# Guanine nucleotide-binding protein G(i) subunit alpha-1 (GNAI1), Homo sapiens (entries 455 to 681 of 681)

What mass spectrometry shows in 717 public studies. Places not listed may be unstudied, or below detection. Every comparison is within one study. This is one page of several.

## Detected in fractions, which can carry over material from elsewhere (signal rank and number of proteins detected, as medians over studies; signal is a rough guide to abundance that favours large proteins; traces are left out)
SK-N-BE(2)-C cells, plasma membrane	#500 of 4900 (1 study)
BJ fibroblasts, protein aggregates	#280 of 1500 (1 study)
lung, extracellular vesicles	#310 of 1800 (1 study)
HT-29 cells, extracellular vesicles	#350 of 2300 (1 study)
fetal cortex cerebroids, insoluble extracellular matrix fraction	#370 of 2500 (1 study)
neuroblastoma xenograft, plasma membrane	#480 of 4300 (1 study)
HEK293 cells, mitochondria	#670 of 7000 (2 studies, 650 to 690)
frontal cortex, extracellular matrix	#240 of 900 (1 study)
rhabdomyosarcoma cells, membranes	#570 of 4500 (1 study)
cardiac progenitor cells, extracellular vesicles	#320 of 1300 (1 study)
angular gyrus, Sarkosyl-soluble fraction	#560 of 4000 (1 study)
amniotic fluid, extracellular vesicles	#570 of 4100 (2 studies, 220 to 920)
N/TERT keratinocytes, cell surface	#480 of 2800 (1 study)
cingulate gyrus, sarkosyl-insoluble fraction	#300 of 1100 (1 study)
MDA-MB-231 cells, extracellular vesicles	#390 of 1600 (2 studies, 330 to 440)
HCT116 cells, mitochondria	#520 of 2700 (1 study)
HEK293 cells, exported nanoparticle-condensate complexes	#500 of 2500 (1 study)
Ewing sarcoma xenograft tumors, plasma membrane (Homo sapiens with Mus musculus)	#440 of 1800 (1 study)
foreskin fibroblasts, nucleus	#690 of 4500 (1 study)
HepG2 cells, mitochondria	#420 of 1700 (1 study)
HEK293T cells, extracellular vesicles	#720 of 4200 (1 study)
trophectoderm stem cells, extracellular vesicles	#540 of 2300 (1 study)
brain white matter, myelin	#770 of 4600 (1 study)
vascular smooth muscle cells, extracellular vesicles	#740 of 3900 (1 study)
cerebral cortex, sarkosyl-insoluble fraction	#520 of 1800 (1 study)
breast adipose tissue, extracellular vesicles	#580 of 2300 (1 study)
cerebral cortex, microvessels	#960 of 6100 (1 study)
DOK cells, migrasomes	#600 of 2300 (1 study)
HEK293T cells, lysosomes	#670 of 2700 (1 study)
virions (Human betaherpesvirus 5 with Homo sapiens)	#690 of 2800 (1 study)
HEK293F cells, nucleus	#970 of 5100 (1 study)
ascites, extracellular vesicles	#780 of 2900 (1 study)
iPSC-derived astrocytes, extracellular vesicles	#950 of 3600 (1 study)
iPSC-derived motor neurons, synaptosomes	#920 of 3300 (1 study)
iPSC-derived astrocytes, extracellular vesicles (Homo sapiens with JC polyomavirus)	#1000 of 3600 (1 study)
hippocampus, RIPA buffer extract	#1100 of 4200 (1 study)
U2OS cells, mitochondrial membranes	#1100 of 3600 (1 study)
retina, RIPA buffer extract	#1200 of 4600 (1 study)
glioblastoma cells, mitochondria-associated membranes	#1600 of 7500 (1 study)
spinal cord, synaptoneurosomes	#1400 of 5500 (1 study)
angular gyrus, sarkosyl-insoluble fraction	#2100 of 7500 (1 study)

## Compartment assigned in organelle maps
plasma membrane	U2OS cells, MRC-5 cells, fibroblasts, HFFF2 cells, HCC827 cells, NCI-H322 cells, liver, HEK293 cells, SGBS adipocytes, SGBS preadipocytes, iNeurons, A549 cells

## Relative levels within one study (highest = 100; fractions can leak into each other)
biliary tract cancer cell lines 100, upper aerodigestive tract cancer cell lines 86, bone cancer cell lines 77, kidney cancer cell lines 67, down to stomach cancer cell lines 16
HBMEC/ciB cells plasma membrane 100, hCMEC/D3 cells plasma membrane 50, HBMEC/ciB cells crude membranes 48, hCMEC/D3 cells crude membranes 46
BT-549 cells 100, HCC1569 cells 95, HCC70 cells 67, HCC1187 cells 53, down to LCC2 cells 25
CAL-51 cells 100, MDA-MB-157 cells 67, HCC1143 cells 39, SUM149PT cells 39, down to MCF7 cells 15
SUM185PE cells 100, BT-549 cells 83, MDA-MB-231 cells 73, HCC1599 cells 72, down to MDA-MB-468 cells 38
cortical neurons 100, neural progenitor cells 18
SEM cells cell surface 100, SUP-B15 cells cell surface 55, TOM-1 cells cell surface 42, REH cells cell surface 34, down to RS4;11 cells cell surface 10
ME-1 cells 100, UT-7 cells 53, OCI-AML5 cells 39, HEL92.1.7 cells 29, down to MM6 cells 13
SH-4 cells 100, SK-MEL-3 cells 56, SK-MEL-1 cells 35, G-361 cells 28, down to RPMI-7951 cells 9
KOPN-8 cells 100, NALL-1 cells 92, COG-LL-319h cells 80, Kasumi-2 cells 76, down to COG-LL-394h cells 7
TT cells 100, KYSE-270 cells 43, SU.86.86 cells 25
fractions of trophectoderm stem cells: extracellular vesicles 100, whole 9
Jurkat cells 100, SK-N-AS cells 66, CAL-33 cells 46, HEK293T cells 42
skull 100, pelvis 53, vertebra 37
SNU-387 cells 100, SNU-182 cells 83, Hep3B cells 65, HLE cells 48, down to PLC/PRF/5 cells 22
NCI-H2030 cells 100, BLM cells 20, NCI-H1975 cells 18, A431 cells 16, down to SK-MEL-147 cells 6
AsPC-1 cells 100, HPAC cells 31, Panc 10.05 cells 17, SW1990 cells 15, down to PANC-1 cells 13
A549 cells 100, U2OS cells 88, HEK293 cells 61, LNCaP cells 41, down to MCF7 cells 4
SNU-387 cells 100, SNU-182 cells 84, Hep3B cells 66, HLE cells 48, down to PLC/PRF/5 cells 22
NCI-H1975 cells culture medium 100, NCI-H23 cells culture medium 24, NCI-H1437 cells culture medium 8
GIN31 cells membranes 100, astrocytes membranes 63, GIN28 cells membranes 29, GIN8 cells membranes 18
IGROV1 cells 100, KURAMOCHI cells 76, CaOV3 cells 56, OVSAHO cells 39, down to ES-2 cells 13
fractions of DiFi cells: extracellular vesicles 100, heavy extracellular vesicles 15
NOMO-1 cells 100, MOLM-16 cells 36

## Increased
human A1847 ovarian cancer cells; dBET6-resistant vs parental: 1.7× (n=4)
human A673 Ewing sarcoma cells with doxycycline-inducible EWSR1-FLI1 shRNA; doxycycline-induced EWSR1-FLI1 knockdown vs untreated: 2.8× (n=3)
extracellular vesicles isolated from human amniotic fluid; term vs second trimester gestation: 1.8× (n=6)
human ASC/TERT1 adipose-derived mesenchymal stem cells carrying an empty vector; osteogenic induction for 14 days vs growth medium (day 0), mock control cells: 4.9× (n=3)
primary B cells isolated from human peripheral blood and cultured; EBV infection (4 days) vs uninfected: 5.8× (n=3)
primary B cells isolated from human peripheral blood and cultured; EBV infection (7 days) vs uninfected: 7.2× (n=3)
primary B cells isolated from human peripheral blood and cultured; EBV infection (14 days) vs uninfected: 11× (n=3)
primary B cells isolated from human peripheral blood and cultured; EBV infection (28 days) vs uninfected: 11× (n=3)
human BT-549 breast cancer cells vs human MCF-10A breast epithelial cells; BT-549 triple-negative breast cancer cells vs non-tumorigenic MCF-10A cells: 2.6× (n=9)
human cerebral organoids derived from stem cells; day 25 vs day 0 of differentiation: 1.6× (n=4)
human cerebral organoids derived from stem cells; day 43 vs day 0 of differentiation: 1.7× (n=4)
human cerebral organoids derived from stem cells; day 70 vs day 0 of differentiation: 2.1× (n=4)
human cerebral organoids derived from stem cells; day 120 vs day 0 of differentiation: 1.9× (n=4)
cortical neurons differentiated from human induced pluripotent stem cells vs neural progenitor cells differentiated from human induced pluripotent stem cells; neurons vs neural progenitor cells: 5.5× (n=6)
10-week cortical organoids differentiated from human induced pluripotent stem cells vs human induced pluripotent stem cells (UCLiOO017-A-1 line); cortical organoids (IDMA medium) vs undifferentiated iPSCs: 20× (n=3)
10-week cortical organoids differentiated from human induced pluripotent stem cells vs human induced pluripotent stem cells (UCLiOO017-A-1 line); cortical organoids (BrainPhys medium) vs undifferentiated iPSCs: 17× (n=3)
human neural stem cells differentiated in culture for 14 days vs human neural stem cells in culture; 14 days of differentiation (PBS) vs undifferentiated: 7.4× (n=3)
human neocortex-derived neuroepithelial stem cell cultures; 30 days of differentiation vs undifferentiated stem cells: 2.3× (n=3)
human neocortex-derived neuroepithelial stem cell cultures; 60 days of differentiation vs undifferentiated stem cells: 2.3× (n=3)
human neocortex-derived neuroepithelial stem cell cultures; 120 days of differentiation vs undifferentiated stem cells: 3.4× (n=2)
embryoid bodies differentiated from human H9 embryonic stem cells vs human H9 embryonic stem cells; embryoid body differentiation vs undifferentiated stem cells: 1.4× (n=3)
embryoid bodies differentiated from human HS980 embryonic stem cells vs human HS980 embryonic stem cells; embryoid body differentiation vs undifferentiated stem cells: 1.3× (n=3)
human gingival fibroblasts cultured in vitro; HSV-1 infection 36 h vs 0 h: 1.6× (n=3)
human gingival fibroblasts cultured in vitro; HSV-1 infection 48 h vs 0 h: 1.5× (n=3)
human gingival fibroblasts cultured in vitro; HSV-1 infection 72 h vs 0 h: 1.9× (n=3)
patient-derived GNS166 glioma stem cells; 5 µM DDI199 (48 h) vs untreated: 5× (n=3)
patient-derived GNS166 glioma stem cells cultured as adherent neural stem cell cultures; 5 µM FRB44 vs untreated: 3.5× (n=4)
patient-derived GNS166 glioma stem cells cultured as adherent neural stem cell cultures; 5 µM FRB56 vs untreated: 2.9× (n=4)
human HCC827 lung adenocarcinoma cells; gefitinib-resistant HCC827/GR vs parental HCC827: 5.4× (n=3)
human HEK293 Flp-In T-REx cells; ATP5MG-tFT expression vs no fusion protein: quantified only in ATP5MG-tFT (n=4)
lysosomes purified from human HEK293T cells; LYSET knockout vs wild type: 1.6× (n=3)
CD34-positive hematopoietic stem cells from mobilized peripheral blood of healthy donors, expanded in vitro; 14 days on 3D PDMS scaffolds vs day 0: 1.7× (n=4)
immature hepatocytes (day 16 of differentiation) derived from human embryonic stem cells; HNF4A DNA-binding domain deletion vs wild type, at day 16: quantified only in Day 16 DBD mutant (n=4)
human HMC3 microglial cells; Torin2 (24 h) vs DMSO: 1.6× (n=3)
human HT-1080 fibrosarcoma cells; RSL3 vs vehicle (DMSO): 1.4× (n=3)
human HT-1080 cells; NCGC-6782 (1 µM, 24 h) vs DMSO: 1.7× (n=4)
proliferative early-passage human IMR90 lung fibroblasts; serum starvation (0.01% FBS, 1 day) vs complete medium: 1.8× (n=3)
human hiPSC-derived Ngn2-induced neurons vs human hiPSCs; Ngn2-induced neurons (18 days) vs hiPSCs: 18× (n=2)
H9 human embryonic stem cells differentiating into induced neurons by NGN2 induction; day 6 vs day 0 of neuronal differentiation: 1.3× (n=2)
H9 human embryonic stem cells differentiating into induced neurons by NGN2 induction; day 8 vs day 0 of neuronal differentiation: 1.5× (n=2)
H9 human embryonic stem cells differentiating into induced neurons by NGN2 induction; day 10 vs day 0 of neuronal differentiation: 1.7× (n=2)
H9 human embryonic stem cells differentiating into induced neurons by NGN2 induction; day 12 vs day 0 of neuronal differentiation: 1.9× (n=2)
day-12 induced neurons derived from human H9 embryonic stem cells; ATG12 knockout vs wild type: 1.4× (n=3)
human iPSC-derived NGN2-induced glial-free excitatory neurons (igNeurons) differentiated from iPSCs; 9 days of differentiation vs undifferentiated iPSCs: 20× (n=3)
human iPSC-derived NGN2-induced glial-free excitatory neurons (igNeurons) differentiated from iPSCs; day 15 vs day 9 of differentiation: 1.7× (n=3)
human iPSC-derived NGN2-induced glial-free excitatory neurons (igNeurons) differentiated from iPSCs; day 40 neurons vs undifferentiated iPSCs: 75× (n=3)
human iPSC-derived cells carrying doxycycline-inducible NGN2, cultured feeder-free; day 7 of neuronal induction vs undifferentiated iPSCs: 4.7× (n=3)
human iPSC-derived cells carrying doxycycline-inducible NGN2, cultured feeder-free; day 14 of neuronal induction vs undifferentiated iPSCs: 7× (n=3)
human iPSC-derived cardiomyocytes; day 60 vs day 5 of maturation, wild type: 4.2× (n=3)
human induced pluripotent stem cells differentiated into keratinocytes in culture; day 17 of differentiation vs day 0: 1.8× (n=5)
human KOLF2.1J iPSCs differentiated into neurons in culture; day 3 of neuronal differentiation vs undifferentiated iPSCs: 2.2× (n=5)
human KOLF2.1J iPSCs differentiated into neurons in culture; day 7 of neuronal differentiation vs undifferentiated iPSCs: 6.3× (n=5)
human KOLF2.1J iPSCs differentiated into neurons in culture; day 10 of neuronal differentiation vs undifferentiated iPSCs: 4.9× (n=5)
human KOLF2.1J iPSCs differentiated into neurons in culture; day 14 of neuronal differentiation vs undifferentiated iPSCs: 5.7× (n=5); this study has 2 more such comparisons
human Ff-I01 iPSCs differentiated into hepatocyte-like cells in 2D culture; day 17 of differentiation vs day 0 iPSCs: 3.8× (n=2)
human Ff-I01 iPSCs differentiated into hepatocyte-like cells in 2D culture; day 21 of differentiation vs day 0 iPSCs: 2.8× (n=3)
human K029A melanoma cells; pitavastatin plus GGPP vs pitavastatin alone, in BRAF-inhibitor resistant cells: 1.3× (n=3)
immortalized human KM155C25 skeletal muscle satellite cells; differentiation day 2 (48 h) vs proliferating myoblasts (day -1): 1.3× (n=3)
immortalized human KM155C25 skeletal muscle satellite cells; differentiation day 3 (72 h) vs proliferating myoblasts (day -1): 1.4× (n=3)
immortalized human KM155C25 skeletal muscle satellite cells; differentiation day 4 (96 h) vs proliferating myoblasts (day -1): 1.5× (n=3)
human LUHMES cells differentiated towards neurons in culture; day 15 of differentiation vs day 0, wild type: 7.2× (n=3)
human MDA-MB-231 breast cancer cells; palbociclib (7 days) vs DMSO, serum-free medium for the last 24 h: 1.3× (n=3)
hSYN1::dTomato-positive cells FACS-sorted from telencephalic organoids grown from human H9 dual reporter stem cells; day 120 vs day 40 in hSYN1::dTomato+ neurons: 1.4× (n=3)
human PANC-1 pancreatic cancer cells; RMC-7977 (168 h) vs DMSO: 2× (n=3)
human PaTu-8902 pancreatic cancer cells; 5 uM brequinar (24 h) vs DMSO: 1.3× (n=3)
human PC3 cells; compound T (48 h) vs DMSO: 1.6× (n=3)
human RD embryonal rhabdomyosarcoma cells; STAU1 knockdown vs control: 3.7× (n=3)
human SH-SY5Y neuroblastoma cells; retinoic acid (7 days) vs vehicle: 1.8× (n=3)
human SH-SY5Y neuroblastoma cells; retinoic acid in 10% FBS for 6 days vs undifferentiated: 1.7× (n=3)
human SUM159 breast cancer cells; MZ1-resistant vs parental: 2.8× (n=4)
human SW620 colorectal adenocarcinoma cells; Pladienolide B (1.5 nM, 48 h) vs untreated: 1.6× (n=3)
human TC-32 Ewing sarcoma cells with doxycycline-inducible EWSR1-FLI1 shRNA; doxycycline-induced EWSR1-FLI1 knockdown vs untreated: 1.7× (n=3)
intact dorsal forebrain-enriched telencephalic organoids grown from human H9 embryonic stem cells; day 60 vs day 40: 1.6× (n=3)
intact dorsal forebrain-enriched telencephalic organoids grown from human H9 embryonic stem cells; day 90 vs day 60: 1.6× (n=3)
urothelial bladder cancer tissue from patients; stage T2-T3 grade 3 vs stage Ta grade 1 tumours: 3.4× (n=6)
human WaGa Merkel cell carcinoma cells; TA shRNA knockdown vs no knockdown, both with doxycycline for 9 days: 2× (n=3)

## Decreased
adrenal gland tissue from children; adrenocortical tumour vs normal adrenal tissue: 1.6× (n=32)
human acute myeloid leukaemia cells; TGS1 knockdown vs control shRNA: 1.6× (n=3)
surgically resected breast tissue from patients with triple-negative breast cancer; triple-negative breast tumor vs matched adjacent non-tumor tissue: 8.2× (n=9)
colon tissue from colorectal cancer patients; colorectal cancer tumor vs adjacent normal tissue: 1.6× (n=45)
human colon cancer epithelial cells in culture; PCM554 vs control: 1.6× (n=3)
pan-cytokeratin-positive keratinocytes laser-microdissected from FFPE skin biopsies of people; toxic epidermal necrolysis vs healthy skin: 1.8× (n=5)
human HCT116 cells with auxin-inducible degron-tagged UPF1; auxin-induced UPF1 depletion (24 h) vs DMSO: 1.5× (n=4)
induced hepatocytes differentiated from human iPSCs in culture vs human induced pluripotent stem cells; induced hepatocytes vs iPSCs, both control: 2.2× (n=5)
human H9 embryonic stem cell-derived induced neurons at day 12 of differentiation; FAM134C-GFP rescue vs double knockout without rescue: 1.5× (n=3)
laser-microdissected inner epidermis (excluding stratum corneum) of human skin biopsies; lesional vs non-lesional skin of psoriasis patients: 1.6× (n=8)
laser-microdissected inner epidermis (excluding stratum corneum) of human skin biopsies; lesional psoriasis skin vs healthy control skin: 1.5× (n=8)
human K029A melanoma cells; pitavastatin (24 h) vs DMSO, in BRAF-inhibitor resistant cells: 1.3× (n=3)
human K029A melanoma cells; chronic BRAF-inhibitor resistant vs parental, both DMSO-treated: 3.6× (n=3)
chronically BRAF-inhibitor adapted human K029A melanoma cells; pitavastatin (24 h) vs DMSO, in LacZ-expressing cells: 1.3× (n=3)
human LNCaP prostate cancer cells vs human RWPE-1 benign prostate epithelial cells; LNCaP prostate cancer cells vs benign RWPE-1 cells, both in MEM: 3.7× (n=3)
lung tissue of non-small cell lung cancer patients; lung tumor vs normal tumor-adjacent tissue: 2.8× (n=25)
membrane proteins from human lung adenocarcinoma cell lines; CL1-5 cell line vs CL1-0 cell line: 3.5× (n=3)
human MCF7 breast cancer cells; long-term estrogen-deprived (LTED) vs parental, both serum-starved and unstimulated: quantified only in parental 0 min (n=3)
human MCF7 breast cancer cells; tamoxifen-resistant (TAMR) vs parental, both serum-starved and unstimulated: 2.2× (n=3)
human MCF7 breast cancer cells; long-term estrogen-deprived (LTED) cells in their own estrogen-free medium vs parental cells in normal medium: quantified only in parental (n=3)
human MCF7 breast cancer cells; tamoxifen-resistant (TAMR) cells with 4-hydroxytamoxifen vs parental cells in normal medium: 1.7× (n=3)
primary human myotubes differentiated in culture from skeletal muscle myoblasts in serum-free medium; IGF1 supplementation vs none, day 5 of differentiation: 2.2× (n=4)
primary human myotubes differentiated in culture from skeletal muscle myoblasts in serum-free medium; IGF1 supplementation vs none, day 7 of differentiation: 1.9× (n=4)
primary human myotubes differentiated in culture from skeletal muscle myoblasts in serum-free medium; IGF1 supplementation vs none, day 8 of differentiation: 2.2× (n=4)
primary human myotubes differentiated in culture from skeletal muscle myoblasts in serum-free medium; IGF1 supplementation vs none, day 9 of differentiation: 2.1× (n=4)
primary human myotubes differentiated in culture from skeletal muscle myoblasts in serum-free medium; IGF1 supplementation vs none, day 10 of differentiation: 1.8× (n=4)
human NCI-H929 multiple myeloma cells; KANSL2 overexpression vs empty-vector control: 1.3× (n=4)
human PC3 prostate cancer cells vs human RWPE-1 benign prostate epithelial cells; PC3 prostate cancer cells vs benign RWPE-1 cells, both in MEM: 3.5× (n=3)
in vitro differentiated human SGBS adipocytes; rosiglitazone vs DMSO (8 days): 1.6× (n=3)
membrane protein fraction (Triton X-114 detergent phase) of human SHEP21N neuroblastoma cells; 50 nM IMP1088 for 18 h vs DMSO: 1.8× (n=3)
human SH-SY5Y neuroblastoma cells; differentiated vs undifferentiated, wild type: 2× (n=3)
human SH-SY5Y neuroblastoma cells; differentiation for 10 days vs undifferentiated, wild type: 2.4× (n=3)
full-thickness skin biopsies from leg wounds of healthy older adults; 7 days after wounding vs 1 day after wounding: 1.6× (n=14)
human SW620 colorectal adenocarcinoma cells vs human SW480 colorectal adenocarcinoma cells; SW620 vs SW480 cells: 1.3× (n=3)
laser-microdissected grey matter of temporal cortex from human post-mortem brain; semantic dementia vs non-demented controls: 1.5× (n=22)
human U251 glioblastoma cells under continuous temozolomide treatment; temozolomide for 21 days vs untreated: 1.9× (n=5)
human UM-Chor1 chordoma cells expressing Cas9; TBXT-inhibiting DARPin D4 vs control DARPin E3_5, both with non-targeting sgRNA: 2.1× (n=3)
human UM-Chor1 chordoma cells expressing Cas9; TBXT-inhibiting DARPin D4 vs control DARPin E3_5, both with IGFBP3 knockout: 1.9× (n=3)
tissue-engineered human veins; reconditioning with whole blood vs decellularized: 1.5× (n=15)
laser-microdissected formalin-fixed post-mortem human brain tissue; MS chronic inactive lesion vs control white matter: 7.4× (n=3)
laser-microdissected formalin-fixed post-mortem human brain tissue; MS chronic inactive lesion vs MS periplaque white matter: 3.7× (n=3)

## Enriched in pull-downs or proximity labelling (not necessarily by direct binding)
StcE E447D mucin pull-downs from human Capan-2 pancreatic cancer cell lysate vs human Capan-2 pancreatic cancer cell lysate; StcE E447D pull-down vs unenriched lysate: 27× (n=3)
anti-V5 pull-downs from human COV318 ovarian cancer cells; V5-CT45 pull-down vs V5 alone: quantified only in COV318 V5-CT45 (n=3)
Sec61b pull-downs from human HEK293 cells; wild-type Sec61b pull-down vs control pull-down: 41× (n=2)
Sec61b pull-downs from human HEK293 cells; wild-type Sec61b pull-down with ER stress-inducing drug vs control pull-down: 11× (n=2)
anti-FLAG pull-downs of mitochondria from human HEK293 Flp-In T-REx cells; FLAG-TOM20 pull-down vs control pull-down: 2.8× (n=4)
anti-FLAG pull-downs from human HEK-293 cells; MAGOH-Δ37 pull-down vs anti-FLAG control: 2.1× (n=3)
acyl-biotin exchange pull-downs from human HEK293T cells; with hydroxylamine vs without hydroxylamine: 17× (n=2)
click chemistry streptavidin pull-downs (hydroxylamine eluted) from human HEK293T cells; alk-16 labelling vs DMSO, both hydroxylamine eluted: quantified only in alk-16 (n=3)
anti-AAK1 immunoprecipitates from human hTERT RPE1 cells; anti-AAK1 IP from wild-type vs AAK1 knockout cells: 7.4× (n=4)
anti-mesothelin immunoprecipitates from human NOMO-1 acute myeloid leukemia cells; MSLN immunoprecipitation in wild-type vs MSLN knockout cells: 9.7× (n=5)

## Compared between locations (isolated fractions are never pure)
Homo sapiens extracellular vesicles; adipocyte-fraction EVs vs stromal vascular fraction EVs: 6.6× higher (n=11)
extracellular vesicles isolated by density gradient from postmortem brain tissue of individuals with Alzheimer's disease; density fraction 4 (endo-lysosomal-enriched EVs) vs fraction 1 (plasma membrane-enriched EVs): 2.1× lower (n=8)
extracellular vesicles isolated by density gradient from postmortem brain tissue of individuals with Alzheimer's disease; density fraction 7 (mitochondria-enriched EVs) vs fraction 4 (endo-lysosomal-enriched EVs): 1.7× lower (n=8)
extracellular vesicles isolated by density gradient from postmortem brain tissue of individuals with Alzheimer's disease; density fraction 8 vs fraction 1: 2.3× lower (n=5)
Homo sapiens cardiac progenitor cells extracellular vesicles; P1 subpopulation vs unfractionated bulk sEVs: 3.7× higher (n=4)
microdissected layers of human developing neocortex; cortical plate vs ventricular zone: 6.4× higher (n=4, technical repeats)
Homo sapiens cultured cells; nucleus vs cytoplasm in mock-infected cells: 34× higher (n=4)
conditioned medium of human DiFi colorectal cancer cells grown in a 3D hollow-fiber bioreactor; non-vesicular fraction vs small EVs: quantified only in Small EVs (n=4)
Homo sapiens foreskin fibroblasts; nuclear vs cytoplasmic fraction, mock-infected: 9.8× higher (n=3)
Homo sapiens HBMEC/ciB cells; plasma membrane vs crude membrane in HBMEC/ciB cells: 2× higher (n=3)
Homo sapiens plasma membrane; HBMEC/ciB vs hCMEC/D3 plasma membrane: 2× higher (n=3)
Homo sapiens; immortalized HCMEC/D3 cells vs primary HBMVEC: 3.4× higher (n=3)
Homo sapiens; HCT116 vs HCT15 cells, both with BSA vehicle: 6.9× higher (n=6)
Homo sapiens HEK293F cells; nuclear fraction vs cytoplasmic fraction: 2.6× higher (n=4)
Homo sapiens; HepG2 cells vs PH5CH hepatocytes: 1.7× lower (n=3)
Homo sapiens iPSC-derived cortical neurons; neurites vs somata, wild-type ZNF804A: 2× higher (n=5)
Homo sapiens; KURAMOCHI vs OVSAHO cells: 1.9× higher (n=6)
Homo sapiens; KURAMOCHI vs NIHOVCAR3 cells: 2.8× higher (n=6)
sorted cells of the IDH1-mutant astrocytoma-derived line LGG275 after growth factor withdrawal; CD44-negative GLAST-negative oligodendrocyte-like cells vs CD44-positive GLAST-positive astrocyte-like cells: 3.1× higher (n=3)
Homo sapiens; MCF-7 vs HEK293 cells: 2× higher (n=3)
Homo sapiens; hSYN1::dTomato+ neurons vs SOX2::EGFP+ progenitors at day 40: 1.6× higher (n=3)
Homo sapiens; hSYN1::dTomato+ neurons vs SOX2::EGFP+ progenitors at day 60: 1.8× higher (n=3)
Homo sapiens; hSYN1::dTomato+ neurons vs SOX2::EGFP+ progenitors at day 90: 1.7× higher (n=3)
Homo sapiens; hSYN1::dTomato+ neurons vs SOX2::EGFP+ progenitors at day 120: 2.2× higher (n=3)
Homo sapiens; islets vs exocrine tissue, non-pregnant: 3.1× higher (n=6)
Homo sapiens; skull vs pelvis: 1.9× higher (n=15)
Homo sapiens; skull vs vertebra: 2.7× higher (n=15)
human SW480 colorectal cancer cells; small extracellular vesicles vs cell lysate: quantified only in SW480 sEV (n=3)
human SW480 colorectal cancer cells; large extracellular vesicles vs cell lysate: quantified only in SW480 lEV (n=3)
human SW620 colorectal cancer cells; small extracellular vesicles vs cell lysate: quantified only in SW620 sEV (n=3)
human SW620 colorectal cancer cells; large extracellular vesicles vs cell lysate: quantified only in SW620 lEV (n=3)
Homo sapiens trophectoderm stem cells; extracellular vesicles vs whole cell lysate: 12× higher (n=6)
Homo sapiens white matter; purified myelin vs white matter homogenate: 2× higher (n=2)

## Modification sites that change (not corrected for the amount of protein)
K132 acetylation (P63096): human HAP1 cells; MS-275 (3 µM, 24 h) vs untreated: 1.4× higher (n=3)